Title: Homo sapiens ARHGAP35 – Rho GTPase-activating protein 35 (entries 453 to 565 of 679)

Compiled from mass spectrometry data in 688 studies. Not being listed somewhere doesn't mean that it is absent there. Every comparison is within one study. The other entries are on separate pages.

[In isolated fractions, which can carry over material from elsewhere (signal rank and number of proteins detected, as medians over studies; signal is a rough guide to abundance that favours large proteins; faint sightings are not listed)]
• angular gyrus, sarkosyl-insoluble fraction — #130 of 7500 (1 study)
• fetal cortex cerebroids, insoluble extracellular matrix fraction — #110 of 2500 (1 study)
• frontal cortex, extracellular matrix — #110 of 900 (1 study)
• fibroblasts, cytosol — #310 of 6100 (1 study)
• fibroblasts, cytosol (Homo sapiens with Murine respirovirus) — #340 of 5900 (1 study)
• brain, sarkosyl-insoluble fraction — #300 of 2500 (1 study)
• fetal cortex cerebroids, cellular CHAPS-soluble fraction — #390 of 2700 (1 study)
• fibroblasts, organelles (Homo sapiens with Murine respirovirus) — #620 of 6700 (1 study)
• fibroblasts, organelles — #630 of 6700 (1 study)
• iPSC-derived cortical neurons, insoluble fraction — #570 of 3200 (1 study)
• cerebral cortex, synaptoneurosomes — #760 of 5400 (1 study)
• MDA-MB-231 cells, sheddome supernatant — #510 of 2100 (1 study)
• HBEC34-KT cells, culture medium — #940 of 5000 (1 study)
• brain white matter, myelin — #1100 of 4600 (1 study)
• fibroblasts, nucleus — #1300 of 6600 (1 study)
• LAPC-4 cells, extracellular vesicles — #1300 of 5600 (1 study)
• Huh7 cells, cytoplasm — #1300 of 5700 (1 study)
• fibroblasts, nucleus (Homo sapiens with Murine respirovirus) — #1400 of 6600 (1 study)
• engineered vascular tissue, ECM-enriched extract (guanidine) — #1600 of 7800 (1 study)
• spinal cord, synaptoneurosomes — #1500 of 5500 (1 study)
• engineered vascular tissue, soluble extract — #2000 of 8100 (1 study)

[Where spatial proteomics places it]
• nucleus — U2OS cells, Flp-In 293 cells, CFBE41o- cells
• cytosol — SGBS adipocytes, SGBS preadipocytes, iPSC-CMs

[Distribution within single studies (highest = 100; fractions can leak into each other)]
• kidney cancer cell lines 100, thyroid cancer cells 82, central nervous system cancer cell lines 63, pleura cancer cell lines 61, down to upper aerodigestive tract cancer cell lines 32
• SK-BR-3 cells 100, HCC70 cells 69, LCC2 cells 68, HCC1187 cells 63, down to BT-549 cells 51
• T47D cells 100, CAL-51 cells 73, HCC1419 cells 66, BT-20 cells 65, down to SUM149PT cells 33
• MDA-MB-453 cells 100, MDA-MB-231 cells 74, MDA-MB-468 cells 63, BT-549 cells 61, down to HCC2157 cells 47
• hepatocytes 100, hepatic stellate cells 44, liver sinusoidal endothelial cells 26, Kupffer cells 2
• HT-29 cells 100, induced pluripotent stem cells 66, RKO cells 44
• NB4 cells 100, KG-1a cells 64, MV4-11 cells 59, SET-2 cells 49, down to SKM-1 cells 9
• COR-L24 cells 100, TT cells 58, KYSE-270 cells 1, SU.86.86 cells 1
• RPE1 cells 100, HEK293T cells 41, U2OS cells 39, HCT116 cells 33
• HLF cells 100, Hep3B cells 90, HuH-1 cells 67, HLE cells 65, down to SNU-387 cells 36
• MCF7 cells 100, BLM cells 97, NCI-H2030 cells 75, SK-MEL-147 cells 61, down to Jurkat cells 32
• HLF cells 100, Hep3B cells 91, HuH-1 cells 68, HLE cells 66, down to PH5CM-LTb1 cells 27
• KURAMOCHI cells 100, SK-OV-3 cells 68, A2780 cells 68, NIH:OVCAR-3 cells 44, down to JHOC-5 cells 36
• MOLM-16 cells 100, K562 cells 78, NOMO-1 cells 49
• fractions of MDA-MB-231 cells: small extracellular vesicles 100, motile vesicles 58, blebbisomes 52, large extracellular vesicles 32

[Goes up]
• SARS-CoV-2 infection vs mock [primary human brain astrocytes cultured from healthy cortical tissue]: 1.3x (n=3)
• EBV infection (4 days) vs uninfected [primary B cells isolated from human peripheral blood and cultured]: 1.8x (n=3)
• EBV infection (7 days) vs uninfected [primary B cells isolated from human peripheral blood and cultured]: 2.1x (n=3)
• EBV infection (14 days) vs uninfected [primary B cells isolated from human peripheral blood and cultured]: 2.2x (n=3)
• EBV infection (28 days) vs uninfected [primary B cells isolated from human peripheral blood and cultured]: 2.4x (n=3)
• triple-negative breast tumor vs matched adjacent non-tumor tissue [surgically resected breast tissue from patients with triple-negative breast cancer]: 1.6x (n=9)
• BT-549 triple-negative breast cancer cells vs non-tumorigenic MCF-10A cells [human BT-549 breast cancer cells vs human MCF-10A breast epithelial cells]: 2.1x (n=9)
• SARS-CoV-2 infection (24 h) vs mock [human Calu-3 cells]: 1.5x (n=3)
• day 43 vs day 0 of differentiation [human cerebral organoids derived from stem cells]: 1.3x (n=4)
• day 70 vs day 0 of differentiation [human cerebral organoids derived from stem cells]: 1.7x (n=4)
• day 120 vs day 0 of differentiation [human cerebral organoids derived from stem cells]: 1.7x (n=4)
• 1% O2 vs 20% O2 for 7 days [primary human coronary artery endothelial cells cultured for 7 days]: 1.5x (n=5)
• cortical organoids (IDMA medium) vs undifferentiated iPSCs [10-week cortical organoids differentiated from human induced pluripotent stem cells vs human induced pluripotent stem cells (UCLiOO017-A-1 line)]: 2.3x (n=3)
• cortical organoids (BrainPhys medium) vs undifferentiated iPSCs [10-week cortical organoids differentiated from human induced pluripotent stem cells vs human induced pluripotent stem cells (UCLiOO017-A-1 line)]: 2x (n=3)
• 14 days of differentiation (PBS) vs undifferentiated [human neural stem cells differentiated in culture for 14 days vs human neural stem cells in culture]: 1.7x (n=3)
• 90 days of differentiation vs undifferentiated stem cells [human neocortex-derived neuroepithelial stem cell cultures]: 1.6x (n=3)
• gefitinib-resistant HCC827/GR vs parental HCC827 [human HCC827 lung adenocarcinoma cells]: 1.6x (n=3)
• Ngn2-induced neurons (18 days) vs hiPSCs [human hiPSC-derived Ngn2-induced neurons vs human hiPSCs]: 2.9x (n=2)
• day 4 vs day 0 of neuronal differentiation [H9 human embryonic stem cells differentiating into induced neurons by NGN2 induction]: 1.3x (n=2)
• day 6 vs day 0 of neuronal differentiation [H9 human embryonic stem cells differentiating into induced neurons by NGN2 induction]: 1.7x (n=2)
• day 8 vs day 0 of neuronal differentiation [H9 human embryonic stem cells differentiating into induced neurons by NGN2 induction]: 1.8x (n=2)
• day 10 vs day 0 of neuronal differentiation [H9 human embryonic stem cells differentiating into induced neurons by NGN2 induction]: 1.9x (n=2)
• day 12 vs day 0 of neuronal differentiation [H9 human embryonic stem cells differentiating into induced neurons by NGN2 induction]: 2.1x (n=2)
• 9 days of differentiation vs undifferentiated iPSCs [human iPSC-derived NGN2-induced glial-free excitatory neurons (igNeurons) differentiated from iPSCs]: 3x (n=3)
• day 15 vs day 9 of differentiation [human iPSC-derived NGN2-induced glial-free excitatory neurons (igNeurons) differentiated from iPSCs]: 1.6x (n=3)
• day 40 neurons vs undifferentiated iPSCs [human iPSC-derived NGN2-induced glial-free excitatory neurons (igNeurons) differentiated from iPSCs]: 8.2x (n=3)
• day 7 of neuronal induction vs undifferentiated iPSCs [human iPSC-derived cells carrying doxycycline-inducible NGN2, cultured feeder-free]: 2.4x (n=3)
• day 14 of neuronal induction vs undifferentiated iPSCs [human iPSC-derived cells carrying doxycycline-inducible NGN2, cultured feeder-free]: 3.3x (n=3)
• day 7 of neuronal differentiation vs undifferentiated iPSCs [human KOLF2.1J iPSCs differentiated into neurons in culture]: 2.3x (n=5)
• day 10 of neuronal differentiation vs undifferentiated iPSCs [human KOLF2.1J iPSCs differentiated into neurons in culture]: 3.2x (n=5)
• day 14 of neuronal differentiation vs undifferentiated iPSCs [human KOLF2.1J iPSCs differentiated into neurons in culture]: 3.2x (n=5)
• day 21 of neuronal differentiation vs undifferentiated iPSCs [human KOLF2.1J iPSCs differentiated into neurons in culture]: 3.3x (n=5)
• day 28 of neuronal differentiation vs undifferentiated iPSCs [human KOLF2.1J iPSCs differentiated into neurons in culture]: 3.3x (n=5)
• day 5 vs day 0 of doxycycline-induced NGN3 differentiation [human NGN3-inducible iPSC-derived neurons (NGN3m line) differentiated in culture]: 1.6x (n=3)
• day 5 vs day 3 of doxycycline-induced NGN3 differentiation [human NGN3-inducible iPSC-derived neurons (NGN3m line) differentiated in culture]: 2.2x (n=3)
• apical-out suspension culture vs Matrigel culture, both in differentiation medium for 6 days [human jejunal enteroids derived from adult stem cells]: 2.4x (n=4)
• differentiation day 4 (96 h) vs proliferating myoblasts (day -1) [immortalized human KM155C25 skeletal muscle satellite cells]: 1.4x (n=3)
• day 15 of differentiation vs day 0, wild type [human LUHMES cells differentiated towards neurons in culture]: 3.5x (n=3)
• long-term estrogen-deprived (LTED) vs parental, both serum-starved and unstimulated [human MCF7 breast cancer cells]: 1.8x (n=3)
• long-term estrogen-deprived (LTED) cells in their own estrogen-free medium vs parental cells in normal medium [human MCF7 breast cancer cells]: 1.9x (n=3)
• long-term estrogen deprivation vs parental regular medium [human MCF7 breast cancer cells]: 1.8x (n=3)
• MDA-MB-231 triple-negative breast cancer cells vs non-tumorigenic MCF-10A cells [human MDA-MB-231 breast cancer cells vs human MCF-10A breast epithelial cells]: 2.2x (n=9)
• IGF1 supplementation vs none, day 9 of differentiation [primary human myotubes differentiated in culture from skeletal muscle myoblasts in serum-free medium]: 1.6x (n=4)
• day 21 neural stem cells vs day 0 iPSCs [3D neural stem cell spheroids derived from human SBAD2 iPSCs by neural induction vs human SBAD2 induced pluripotent stem cells]: quantified only in D21 control (n=5)
• day 3 vs day 0 of neuronal induction, 2D culture [human ReNcell neural stem cells differentiated into neurons]: 1.5x (n=2)
• day 8 vs day 0 of neuronal induction, 2D culture [human ReNcell neural stem cells differentiated into neurons]: 1.8x (n=2)
• day 18 vs day 0 of neuronal induction, 2D culture [human ReNcell neural stem cells differentiated into neurons]: 1.9x (n=2)
• day 3 vs day 0 of neuronal induction, 3D culture [human ReNcell neural stem cells differentiated into neurons]: 1.4x (n=2); this study has 2 more such comparisons
• retinoic acid (7 days) vs vehicle [human SH-SY5Y neuroblastoma cells]: 1.7x (n=3)
• 8 days vs 0 min of differentiation [human pluripotent stem cells differentiating into cerebral organoids]: 1.4x (n=4)
• 20 nm ammonium gold nanoparticles (15 µg/mL, 24 h) vs untreated [undifferentiated human THP-1 monocytic cells]: 2.9x (n=3)
• 0.5 mM glyoxal (48 h) vs untreated [primary human umbilical vein endothelial cells (HUVEC)]: 2.4x (n=4)
• 1 mM glyoxal (48 h) vs untreated [primary human umbilical vein endothelial cells (HUVEC)]: 2.2x (n=4)

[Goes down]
• CR-1-31-B (10 nM, 36 h) vs DMSO [human A375 melanoma cells]: 2.1x (n=4)
• BRAF-inhibitor-resistant A375R vs parental A375, both DMSO-treated [BRAF-inhibitor-resistant human A375R melanoma cells selected with PLX4032 vs human A375 melanoma cells]: 1.8x (n=4)
• COVID-19 patients vs healthy controls [high-abundance-protein-depleted serum from adult humans]: 1.4x (n=7)
• interferon gamma (600 ng/ml, 48 h) vs DMSO vehicle control [colorectal cancer patient-derived organoid cells expanded in culture]: 1.4x (n=3)
• STM METTL3 inhibitor vs DMSO [secreted proteins in conditioned medium of cultured human cells]: 3.4x (n=4)
• rosiglitazone vs solvent control [adipocytes differentiated in culture from stromal vascular fraction cells of human subcutaneous adipose tissue]: 1.5x (n=7)
• doxycycline-induced EWSR1-FLI1 knockdown vs untreated [human EW-7 Ewing sarcoma cells with doxycycline-inducible EWSR1-FLI1 shRNA]: 2.5x (n=3)
• cerebral amyloid angiopathy vs non-demented controls (Braak 0-3) [frontal cortex tissue homogenates from human donors]: 1.9x (n=5)
• HNF4A DNA-binding domain deletion vs wild type, at day 9 [hepatic progenitor cells (day 9 of differentiation) derived from human embryonic stem cells]: 1.6x (n=4)
• HCMV infection (48 h) vs mock, in wild-type cells [human HFF-1 foreskin fibroblasts]: 2.5x (n=4)
• HCMV infection (72 h) vs mock, in wild-type cells [human HFF-1 foreskin fibroblasts]: 3.3x (n=4)
• HCMV infection (48 h) vs mock, in ZAP knockout cells [human HFF-1 foreskin fibroblasts]: 2.3x (n=4)
• HCMV infection (72 h) vs mock, in ZAP knockout cells [human HFF-1 foreskin fibroblasts]: 4.3x (n=4)
• narciclasine (24 h) vs DMSO [human HMC3 microglial cells]: 1.7x (n=3)
• pro-fibrotic conditions (no bFGF, higher seeding density) vs control (bFGF) [decellularized extracellular matrix deposited by iPSC-derived cardiac fibroblasts]: 1.9x (n=3)
• day 60 vs day 5 of maturation, cTnC D65A mutant [human iPSC-derived cardiomyocytes]: 2.1x (n=3)
• day 4 of differentiation vs day 0 iPSCs [human Ff-I01 iPSCs differentiated into hepatocyte-like cells in 2D culture]: 2.2x (n=2)
• day 7 of differentiation vs day 0 iPSCs [human Ff-I01 iPSCs differentiated into hepatocyte-like cells in 2D culture]: 3.2x (n=3)
• day 9 of differentiation vs day 0 iPSCs [human Ff-I01 iPSCs differentiated into hepatocyte-like cells in 2D culture]: 2.2x (n=3)
• day 11 of differentiation vs day 0 iPSCs [human Ff-I01 iPSCs differentiated into hepatocyte-like cells in 2D culture]: 1.3x (n=3)
• day 17 of differentiation vs day 0 iPSCs [human Ff-I01 iPSCs differentiated into hepatocyte-like cells in 2D culture]: 1.5x (n=2)
• LNCaP prostate cancer cells vs benign RWPE-1 cells, both in MEM [human LNCaP prostate cancer cells vs human RWPE-1 benign prostate epithelial cells]: 1.5x (n=3)